Oryza sativa LOC_Os10g36760 – Os10g0511400 protein

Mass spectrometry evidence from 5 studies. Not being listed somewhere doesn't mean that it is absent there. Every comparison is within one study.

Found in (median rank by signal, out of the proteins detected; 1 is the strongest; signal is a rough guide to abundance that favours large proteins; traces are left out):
- leaf (Oryza sativa with Magnaporthe oryzae)	#330 of 2300 (1 study)
- anther	#500 of 1700 (1 study)
- shoot (Oryza sativa with Rhizoctonia solani)	#910 of 4300 (1 study)
- shoot	#960 of 4300 (1 study)
- leaf	#1000 of 2900 (3 studies, 510 to 1100)